5565652 (Uncharacterized protein), Aedes aegypti [Q17BP4]

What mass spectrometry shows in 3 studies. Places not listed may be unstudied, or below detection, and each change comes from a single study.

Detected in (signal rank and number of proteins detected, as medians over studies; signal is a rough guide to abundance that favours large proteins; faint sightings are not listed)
Aag-2 cells (Aedes aegypti with Chikungunya virus): rank 190 of 1300 (1 study)
Aag-2 cells: rank 220 of 1400 (1 study)
midgut: rank 860 of 2900 (1 study)
testis (Aedes aegypti with Wolbachia pipientis): rank 1300 of 2400 (1 study)